# Homo sapiens A0A140VK65 Vacuolar proton pump subunit B

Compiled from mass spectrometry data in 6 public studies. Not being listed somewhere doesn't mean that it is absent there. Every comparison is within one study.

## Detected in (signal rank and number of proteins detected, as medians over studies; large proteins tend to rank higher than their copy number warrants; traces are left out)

* coronary artery smooth muscle cells: rank 420 of 3600 (2 studies, 310 to 540)
* liver microtissues: rank 570 of 1300 (1 study)
* hTERT-BJ-5ta fibroblasts: rank 780 of 2300 (1 study)
* blood platelets: rank 1200 of 4100 (1 study)

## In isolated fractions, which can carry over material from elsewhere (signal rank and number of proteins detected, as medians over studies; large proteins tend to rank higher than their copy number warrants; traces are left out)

* monocyte-derived macrophages, cell surface: rank 250 of 890 (1 study)